Proteome of Saccharomyces cerevisiae cells lacking PAN3 compared with wild type

Whole-cell lysates of baker's yeast carrying a deletion of PAN3 were compared with wild-type cells by label-free proteomics. PAN3 is the regulatory subunit of the Pan2–Pan3 deadenylase, which trims poly(A) tails of mRNAs in the first step of mRNA turnover. The comparison was part of a knockout screen of mRNA-associated RNA-binding proteins.

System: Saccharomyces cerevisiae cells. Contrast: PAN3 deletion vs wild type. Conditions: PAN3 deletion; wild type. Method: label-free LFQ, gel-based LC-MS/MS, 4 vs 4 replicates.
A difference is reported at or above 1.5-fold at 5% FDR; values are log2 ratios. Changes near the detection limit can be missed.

Of 2689 proteins compared, 39 were higher and 41 lower in “PAN3 deletion” than in “wild type”.

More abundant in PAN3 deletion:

| gene | protein | log2 fold change |
| --- | --- | --- |
| KEI1 | Inositol phosphorylceramide synthase regulatory subunit KEI1 | +1.7 |
| MET3 | Sulfate adenylyltransferase | +1.5 |
| CGI121 | EKC/KEOPS complex subunit CGI121 | +1.2 |
| TMN3 | Transmembrane 9 superfamily member 3 | +1.1 |
| CDC42 | Cell division control protein 42 | +1.1 |
| MET10 | Sulfite reductase [NADPH] flavoprotein component | +1.0 |
| UBC6 | Ubiquitin-conjugating enzyme E2 6 | +1.0 |
| PNP1 | Purine nucleoside phosphorylase | +0.9 |
| YIF1 | Protein transport protein YIF1 | +0.9 |
| STR3 | Cystathionine beta-lyase | +0.9 |
| MET5 | Sulfite reductase [NADPH] subunit beta | +0.9 |
| YDL086W | Putative carboxymethylenebutenolidase | +0.8 |
| RPP1A | Large ribosomal subunit protein P1A | +0.8 |
| SMT3 | Ubiquitin-like protein SMT3 | +0.8 |
| LYS9 | Saccharopine dehydrogenase [NADP(+), L-glutamate-forming] | +0.8 |
| ARG3 | Ornithine carbamoyltransferase | +0.7 |
| IKI1 | Elongator complex protein 5 | +0.7 |
| AYR1 | NADPH-dependent 1-acyldihydroxyacetone phosphate reductase | +0.7 |
| THI7 | Thiamine transporter | +0.7 |
| VMA3 | V-type proton ATPase subunit c | +0.7 |
| DPB3 | DNA polymerase epsilon subunit C | +0.7 |
| QCR7 | Cytochrome b-c1 complex subunit 7, mitochondrial | +0.7 |
| KEL3 | Kelch repeat-containing protein 3 | +0.7 |
| FLC2 | Flavin carrier protein 2 | +0.7 |
| GDH1 | NADP-specific glutamate dehydrogenase 1 | +0.7 |
| MLC1 | Myosin light chain 1 | +0.7 |
| FPR2 | Peptidyl-prolyl cis-trans isomerase FPR2 | +0.7 |
| GIM4 | Prefoldin subunit 2 | +0.6 |
| MKS1 | Negative regulator of RAS-cAMP pathway | +0.6 |
| RPL9A | Large ribosomal subunit protein uL6A | +0.6 |
| TOH1 | Probable circularly permuted 1,3-beta-glucanase YJL171C | +0.6 |
| DYN2 | Dynein light chain 1, cytoplasmic | +0.6 |
| YGR266W | Uncharacterized protein YGR266W | +0.6 |
| ATP14 | ATP synthase subunit H, mitochondrial | +0.6 |
| ADO1 | Adenosine kinase | +0.6 |
| MHT1 | Homocysteine S-methyltransferase 1 | +0.6 |

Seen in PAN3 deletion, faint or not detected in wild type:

| gene | protein | replicates detected |
| --- | --- | --- |
| YPT6 | GTP-binding protein YPT6 | 4/4 |
| TY1B-MR2/TY1B-ER2 | Transposon Ty1-MR2 Gag-Pol polyprotein | 4/4 |
| HXT1 | Low-affinity glucose transporter HXT1 | 4/4 |

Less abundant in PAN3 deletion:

| gene | name | log2 fold change |
| --- | --- | --- |
| SSA3 | Heat shock protein SSA3 | -1.7 |
| SUR7 | Protein SUR7 | -1.5 |
| MRP10 | Small ribosomal subunit protein mS37 | -1.2 |
| PHO12/PHO11 | Acid phosphatase PHO12 | -1.1 |
| YBR242W | 5'-deoxynucleotidase YBR242W | -1.1 |
| YDR476C | Uncharacterized protein YDR476C | -1.1 |
| OCA5 | Oxidant-induced cell-cycle arrest protein 5 | -1.0 |
| URH1 | Uridine nucleosidase | -0.9 |
| YDL085C-A | SERF-like protein YDL085C-A | -0.9 |
| SPC42 | Spindle pole body component SPC42 | -0.9 |
| STE2 | Pheromone alpha factor receptor | -0.9 |
| HSL7 | Protein arginine N-methyltransferase HSL7 | -0.8 |
| GPP2 | Glycerol-1-phosphate phosphohydrolase 2 | -0.8 |
| SED4 | Putative guanine nucleotide-exchange factor SED4 | -0.8 |
| SLK19 | Kinetochore protein SLK19 | -0.8 |
| RDI1 | Rho GDP-dissociation inhibitor | -0.8 |
| SMI1 | Cell wall assembly regulator SMI1 | -0.7 |
| NUP157 | Nucleoporin NUP157 | -0.7 |
| VHR1 | Transcription factor VHR1 | -0.7 |
| MRPS5 | Small ribosomal subunit protein uS5m | -0.7 |
| TDH1 | Glyceraldehyde-3-phosphate dehydrogenase 1 | -0.7 |
| PST1 | Cell wall mannoprotein PST1 | -0.7 |
| PPN2 | Zinc-dependent endopolyphosphatase | -0.7 |
| AGP1 | General amino acid permease AGP1 | -0.7 |
| DPH1 | 2-(3-amino-3-carboxypropyl)histidine synthase subunit 1 | -0.7 |
| ECM31 | 3-methyl-2-oxobutanoate hydroxymethyltransferase | -0.7 |
| GAD1 | Glutamate decarboxylase | -0.7 |
| UBI4 | Polyubiquitin | -0.7 |
| YNL015W | PBI2 SGDID:S000004960, Chr XIV from 605384-605611, Genome Release 64-2-1, Verified ORF, Cytosolic inhibitor of vacuolar proteinase B (PRB1) | -0.7 |
| POM33 | Pore membrane protein of 33 kDa | -0.7 |
| APA2 | Diadenosine 5',5'''-P1,P4-tetraphosphate phosphorylase 2 | -0.7 |
| PHO5 | Repressible acid phosphatase | -0.7 |
| LSM3 | LSM complex subunit LSM3 | -0.7 |
| ERV46 | ER-derived vesicles protein ERV46 | -0.6 |
| MRP4 | Small ribosomal subunit protein uS2m | -0.6 |
| GLC8 | Protein GLC8 | -0.6 |
| BUD14 | Bud site selection protein 14 | -0.6 |

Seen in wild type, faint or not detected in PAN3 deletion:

| gene | name | replicates detected |
| --- | --- | --- |
| PIC2 | Mitochondrial phosphate carrier protein 2 | 4/4 |
| PAN3 | PAN2-PAN3 deadenylation complex subunit PAN3 | 4/4 |
| MIT1 | Transcriptional regulator MIT1 | 4/4 |
| RPC17 | DNA-directed RNA polymerase III subunit RPC9 | 4/4 |

Several enzymes of sulfate assimilation and methionine synthesis rise together, including MET3, MET10, MET5, STR3 and MHT1. Each deletion is a single strain, so some differences may reflect strain background rather than the loss of PAN3.